== Pseudomonas aeruginosa pctC, Methyl-accepting chemotaxis protein PctC ==

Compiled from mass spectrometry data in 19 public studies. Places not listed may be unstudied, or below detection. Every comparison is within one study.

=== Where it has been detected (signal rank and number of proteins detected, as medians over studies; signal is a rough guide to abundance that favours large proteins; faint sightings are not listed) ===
* cultured cells (Pseudomonas aeruginosa with Pseudomonas phage WCHPA-P1)  #230 of 3400 (1 study)
* cultured cells (Pseudomonas aeruginosa with Pseudomonas phage phiKZ)  #380 of 3000 (2 studies, 180 to 580)
* cultured cells  #540 of 2700 (15 studies, middle half 310 to 1500)
* intracellular in epithelial cells (Pseudomonas aeruginosa with Homo sapiens)  #810 of 4200 (1 study)

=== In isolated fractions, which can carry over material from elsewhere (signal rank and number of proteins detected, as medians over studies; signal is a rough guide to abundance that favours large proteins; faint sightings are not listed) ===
* cultured cells, membranes  #570 of 3600 (1 study)

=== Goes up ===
* carbenicillin (4 h) vs untreated 4 h control, in Pseudomonas aeruginosa clinical isolate LESB58 grown in cation-adjusted Mueller-Hinton broth: 1.6-fold (n=4)
* nutrient-replete growth vs 48 h nitrogen starvation, in Pseudomonas aeruginosa UCBPP-PA14 cells in MOPS minimal medium: 1.8-fold (n=4)

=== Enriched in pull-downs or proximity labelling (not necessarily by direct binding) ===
* heme probe IW39 vs DMSO, cells grown in minimal medium, in probe-labelled, biotin-enriched proteins from Pseudomonas aeruginosa PAO1 cells: 3.1-fold (n=4)